# Glutamine--tRNA ligase (Qars1) in Mus musculus (entries 1 to 218 of 436)

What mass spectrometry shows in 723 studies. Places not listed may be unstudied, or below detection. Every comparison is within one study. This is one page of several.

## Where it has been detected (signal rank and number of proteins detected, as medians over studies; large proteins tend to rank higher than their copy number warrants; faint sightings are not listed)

- E0771 cells | no. 140 of 6000 (1 study)
- spermatocytes | no. 210 of 7000 (1 study)
- N9 microglia | no. 280 of 6300 (1 study)
- germinal vesicle oocytes | no. 240 of 3800 (2 studies, 180 to 310)
- spermatogonia | no. 310 of 5900 (2 studies, 270 to 340)
- immortalized macrophages | no. 230 of 3400 (2 studies, 10 to 460)
- blood progenitor cells | no. 390 of 8300 (1 study)
- somites | no. 380 of 7500 (1 study)
- cancer-associated fibroblasts | no. 330 of 5500 (1 study)
- LM3 cells | no. 340 of 5800 (1 study)
- anterior presomitic mesoderm | no. 390 of 7500 (1 study)
- LLC cells | no. 340 of 5500 (1 study)
- mini-oocytes | no. 360 of 6000 (1 study)
- spinal cord neural stem cells | no. 360 of 5400 (1 study)
- embryo head | no. 420 of 7400 (1 study)
- posterior presomitic mesoderm | no. 420 of 7400 (1 study)
- full-grown oocytes | no. 280 of 3200 (2 studies, 260 to 310)
- oocytes | no. 270 of 2800 (6 studies, 190 to 560)
- lymph node T cells | no. 430 of 7000 (1 study)
- muscle satellite cells | no. 270 of 2700 (1 study)
- lacrimal gland | no. 200 of 1500 (1 study)
- B16 cells | no. 390 of 5600 (1 study)
- activated B cells | no. 470 of 7800 (2 studies, 370 to 570)
- NSC-34 cells | no. 430 of 6300 (1 study)
- Th2 cells | no. 460 of 7200 (2 studies, 450 to 470)
- MH22a cells | no. 430 of 6300 (1 study)
- cortical astrocytes | no. 440 of 6500 (1 study)
- head | no. 440 of 5800 (1 study)
- retinal progenitor cells | no. 400 of 4700 (1 study)
- B16-F10 cells | no. 500 of 7400 (1 study)
- proximal colon | no. 450 of 5900 (1 study)
- MII oocytes | no. 360 of 3800 (4 studies, 340 to 520)
- embryo | no. 440 of 5400 (2 studies, 430 to 440)
- pluripotent stem cells | no. 520 of 7000 (1 study)
- late 2-cell embryo | no. 450 of 5200 (2 studies, 420 to 480)
- late 1-cell embryo | no. 450 of 5200 (2 studies, 400 to 500)
- distal colon | no. 480 of 6000 (1 study)
- preosteoclasts | no. 480 of 5600 (1 study)
- gastruloids | no. 450 of 5000 (1 study)
- glomeruli | no. 640 of 9700 (1 study)
- submandibular gland | no. 400 of 3900 (1 study)
- testis | no. 500 of 5900 (7 studies, 310 to 880)
- BV-2 cells | no. 510 of 6000 (5 studies, 280 to 750)
- induced regulatory T cells | no. 410 of 3800 (1 study)
- pericytes | no. 480 of 5000 (1 study)
- cytotoxic T cells | no. 550 of 6600 (5 studies, 480 to 590)
- lung fibroblasts | no. 570 of 7100 (1 study)
- iKras PDAC cells | no. 490 of 5100 (1 study)
- activated splenocytes | no. 490 of 5000 (1 study)
- lens fiber cells | no. 340 of 2300 (1 study)
- bone marrow inflammatory monocytes | no. 580 of 6700 (1 study)
- osteoclasts | no. 420 of 3400 (1 study)
- lens | no. 400 of 3100 (2 studies, 310 to 500)
- calvarial osteoblasts | no. 520 of 4800 (1 study)
- fibroblasts | no. 600 of 6400 (2 studies, 560 to 640)
- spinal cord macrophages | no. 690 of 8400 (1 study)
- pancreas | no. 630 of 7000 (3 studies, 310 to 670)
- back skin | no. 460 of 3600 (1 study)
- paw skin | no. 640 of 6900 (2 studies, 600 to 690)
- bEnd.3 cells | no. 570 of 5300 (2 studies, 540 to 590)
- blastocyst | no. 500 of 4200 (5 studies, 390 to 1200)
- reticulocytes | no. 350 of 2000 (1 study)
- AML cells | no. 590 of 5600 (1 study)
- AML12 cells | no. 510 of 4100 (3 studies, 340 to 570)
- RAW264.7 cells (Mus musculus with Streptococcus suis) | no. 430 of 2800 (1 study)
- Th17 cells | no. 550 of 4600 (2 studies, 520 to 580)
- forepaw | no. 490 of 3500 (1 study)
- morula | no. 410 of 2400 (4 studies, 340 to 740)
- BMA3.1A7 cells | no. 620 of 5500 (1 study)
- preCFU-E bone marrow progenitors | no. 560 of 4400 (1 study)
- muscle stem cells | no. 700 of 6900 (1 study)
- embryonic stem cells | no. 600 of 5000 (25 studies, middle half 440 to 760)
- MutuDC cells | no. 690 of 6400 (1 study)
- diaphragm | no. 680 of 6100 (1 study)
- CGR8 cells | no. 680 of 6000 (1 study)
- kidney medullary cells | no. 570 of 4200 (1 study)
- sublingual gland | no. 540 of 3900 (1 study)
- mIMCD-3 cells | no. 630 of 5100 (2 studies, 600 to 670)
- neocortex | no. 650 of 5100 (1 study)
- colon epithelial cells | no. 620 of 4700 (5 studies, 320 to 1300)
- alveolar macrophages | no. 580 of 4000 (1 study)
- dorsal root ganglion | no. 810 of 7900 (3 studies, 400 to 1100)
- nucleus pulposus | no. 600 of 4300 (1 study)
- small cell lung cancer cells | no. 700 of 5700 (1 study)
- C2C12 cells | no. 790 of 7200 (1 study)
- 8-cell embryo | no. 410 of 1900 (4 studies, 360 to 460)
- embryonic cerebral cortex | no. 740 of 6200 (2 studies, 380 to 1100)
- tail tendon | no. 450 of 2300 (1 study)
- lung tumor | no. 700 of 5500 (1 study)
- small intestine epithelium | no. 660 of 4900 (1 study)
- dorsal root ganglion macrophages | no. 410 of 1900 (1 study)
- primary myoblasts | no. 680 of 5000 (2 studies, 590 to 770)
- liver sinusoidal endothelial cells | no. 780 of 6500 (1 study)
- IMG microglial cells | no. 850 of 7700 (2 studies, 680 to 1000)
- ML-1 cells | no. 820 of 7000 (1 study)
- reprogrammed hepatocytes | no. 610 of 3800 (1 study)
- small intestine | no. 770 of 6000 (2 studies, 730 to 810)
- round spermatids | no. 780 of 6100 (2 studies, 520 to 1000)
- triceps brachii muscle | no. 450 of 2000 (1 study)
- thymus | no. 890 of 7800 (3 studies, 340 to 1300)
- 2-cell embryo | no. 440 of 1800 (2 studies, 390 to 480)
- CD8+ T cells | no. 820 of 6500 (15 studies, middle half 560 to 900)
- cortical cultures (Mus musculus with Human alphaherpesvirus 1) | no. 650 of 4100 (1 study)
- 4-cell embryo | no. 420 of 1700 (4 studies, 370 to 460)
- spleen | no. 840 of 6600 (11 studies, middle half 780 to 1300)
- 1-cell embryo | no. 460 of 2000 (2 studies, 440 to 480)
- tenocytes | no. 820 of 6200 (1 study)
- skin fibroblasts | no. 760 of 5400 (1 study)
- pulmonary artery smooth muscle cells | no. 490 of 2200 (1 study)
- fetal liver HSPCs | no. 640 of 3800 (1 study)
- neuroblastoma tumor | no. 950 of 8200 (2 studies, 940 to 970)
- intestinal organoids | no. 640 of 3600 (2 studies, 490 to 780)
- alveolar type 2 cells | no. 650 of 3700 (1 study)
- neural progenitor cells | no. 720 of 4600 (2 studies, 630 to 810)
- preMegE bone marrow progenitors | no. 690 of 4200 (1 study)
- T cells | no. 760 of 5100 (4 studies, 370 to 990)
- metaphase II oocytes | no. 440 of 1600 (1 study)
- T-cell blasts | no. 700 of 4100 (1 study)
- left ventricle | no. 760 of 4800 (5 studies, 660 to 1400)
- colon epithelium (Mus musculus with Citrobacter rodentium) | no. 870 of 6300 (1 study)
- NCU10K cells | no. 660 of 3600 (1 study)
- MPC3 cells | no. 550 of 2500 (1 study)
- spleen B cells | no. 840 of 5900 (2 studies, 770 to 920)
- Paneth cells | no. 740 of 4600 (1 study)
- cortical cultures | no. 720 of 4200 (1 study)
- RAW264.7 cells | no. 790 of 5100 (4 studies, 400 to 850)
- lineage-negative bone marrow cells | no. 700 of 4000 (1 study)
- left atrium | no. 810 of 5300 (2 studies, 720 to 900)
- right ventricle | no. 790 of 4900 (3 studies, 710 to 1100)
- cortical neurons | no. 870 of 6000 (5 studies, 390 to 1600)
- lymph node fibroblastic reticular cells | no. 590 of 2800 (1 study)
- gastric epithelial cells | no. 740 of 4400 (1 study)
- Paneth cells (Mus musculus with Salmonella enterica) | no. 760 of 4600 (1 study)
- podocytes | no. 840 of 5500 (2 studies, 540 to 1100)
- Ba/F3 cells | no. 800 of 4900 (3 studies, 710 to 810)
- CD4+ T cells | no. 930 of 6600 (8 studies, middle half 760 to 1300)
- MEF cells | no. 820 of 5100 (1 study)
- CLU177 cells | no. 730 of 4100 (1 study)
- rectus femoris muscle | no. 590 of 2700 (1 study)
- Y1 cells | no. 670 of 3400 (1 study)
- right atrium | no. 880 of 5500 (2 studies, 740 to 1000)
- Pfa1 cells | no. 760 of 4100 (1 study)
- sperm | no. 780 of 4200 (3 studies, 580 to 1700)
- lung tumor-derived cells | no. 510 of 1800 (1 study)
- NIH-3T3 cells | no. 790 of 4300 (9 studies, middle half 610 to 1100)
- spleen T cells | no. 700 of 3300 (1 study)
- forebrain | no. 1100 of 7600 (1 study)
- ovary | no. 1000 of 6900 (2 studies, 690 to 1300)
- bone marrow monocytes | no. 780 of 4100 (1 study)
- B cells | no. 960 of 6000 (3 studies, 840 to 1200)
- hematopoietic progenitor cells | no. 1000 of 6600 (1 study)
- liver endothelial cells | no. 800 of 4100 (1 study)
- J774A.1 cells | no. 960 of 5900 (1 study)
- neural stem cells | no. 790 of 4000 (3 studies, 640 to 1100)
- colon | no. 720 of 3300 (12 studies, middle half 620 to 810)
- oocytes and preimplantation embryos | no. 640 of 2600 (1 study)
- KPK cells | no. 760 of 3700 (1 study)
- embryonic fibroblasts | no. 890 of 5000 (23 studies, middle half 520 to 1100)
- bone marrow neutrophils | no. 780 of 3700 (4 studies, 490 to 1900)
- TtT/GF cells | no. 560 of 2000 (1 study)
- synovial fluid cells | no. 730 of 3100 (1 study)
- inhibitory forebrain neurons | no. 800 of 3800 (1 study)
- heart left ventricle | no. 840 of 4200 (5 studies, 330 to 1100)
- lung neutrophils | no. 830 of 4000 (2 studies, 770 to 890)
- cardiac outflow tract | no. 1000 of 6200 (1 study)
- Hoxb8-derived macrophages | no. 940 of 5100 (2 studies, 650 to 1200)
- muscle | no. 780 of 3500 (2 studies, 770 to 790)
- immortalized bone marrow-derived macrophages | no. 880 of 4400 (5 studies, 480 to 940)
- Hoxb8 progenitor cells | no. 920 of 4800 (1 study)
- stomach | no. 1200 of 7700 (3 studies, 1100 to 1400)
- mammary tumor cells | no. 700 of 2800 (2 studies, 500 to 910)
- prostate | no. 760 of 3100 (2 studies, 660 to 860)
- thoracic aorta | no. 1200 of 7900 (1 study)
- hippocampal CA pyramidal cell layer | no. 850 of 3800 (1 study)
- EpH4 cells | no. 590 of 1800 (1 study)
- cortical thymic epithelial cells | no. 750 of 2900 (1 study)
- cultured microglia | no. 1200 of 7000 (1 study)
- hippocampal neurons | no. 1200 of 7300 (2 studies, 1200 to 1300)
- primary neurons | no. 1400 of 9200 (1 study)
- pancreatic islets | no. 1100 of 5900 (5 studies, 350 to 1500)
- bone marrow | no. 950 of 4400 (4 studies, 590 to 1500)
- neural retina | no. 1100 of 6200 (2 studies, 1100 to 1200)
- blood plasma | no. 710 of 2400 (1 study)
- Hepa 1-6 cells | no. 1300 of 7800 (1 study)
- heart | no. 930 of 4100 (27 studies, middle half 780 to 1400)
- tibialis anterior muscle | no. 650 of 2000 (3 studies, 560 to 1100)
- kidney glomerulus | no. 1400 of 8800 (1 study)
- large intestine | no. 1300 of 7300 (1 study)
- thalamus | no. 1400 of 8800 (1 study)
- kidney | no. 1100 of 5200 (24 studies, middle half 960 to 1300)
- aortic arch | no. 620 of 1700 (1 study)
- liver | no. 1000 of 4800 (80 studies, middle half 730 to 1300)
- cardiomyocytes | no. 1200 of 5800 (2 studies, 650 to 1700)
- C2C12 myotubes | no. 950 of 3700 (4 studies, 640 to 1600)
- spinal cord stem cell cultures | no. 1100 of 4900 (1 study)
- ileum | no. 630 of 1600 (3 studies, 410 to 720)
- astrocytes | no. 1300 of 6800 (2 studies, 720 to 1900)
- KP-1 cells | no. 960 of 3600 (1 study)
- kidney tubules | no. 1300 of 6100 (2 studies, 1200 to 1300)
- naive CD8+ T cells | no. 1100 of 4700 (2 studies, 860 to 1400)
- jejunum | no. 1400 of 7600 (2 studies, 560 to 2300)
- skin | no. 860 of 2700 (3 studies, 760 to 920)
- bone marrow-derived macrophages | no. 990 of 3600 (13 studies, middle half 550 to 1100)
- hepatoma cells | no. 1600 of 8600 (1 study)
- pancreatic epithelial cells | no. 1200 of 5400 (1 study)
- dentate gyrus granule cell layer | no. 1000 of 3700 (1 study)
- intestine | no. 1500 of 7600 (3 studies, 1300 to 2000)
- Neuro-2a cells | no. 1400 of 6900 (3 studies, 910 to 1600)
- lung adenocarcinoma cells | no. 1300 of 5500 (1 study)
- intestinal crypts | no. 1100 of 3800 (2 studies, 980 to 1100)
- heart infarct border zone | no. 930 of 2900 (1 study)
- lung | no. 1300 of 5800 (17 studies, middle half 1100 to 1500)
- peritoneal mast cells | no. 1200 of 4700 (1 study)
- intestinal epithelial cells | no. 1500 of 7300 (1 study)
- activated T cells | no. 850 of 2300 (1 study)
- intestinal crypt (Paneth cell-enriched) | no. 570 of 1000 (1 study)
- bone marrow-derived dendritic cells (Mus musculus with Murine coronavirus) | no. 910 of 2600 (1 study)
- aortic root | no. 900 of 2400 (1 study)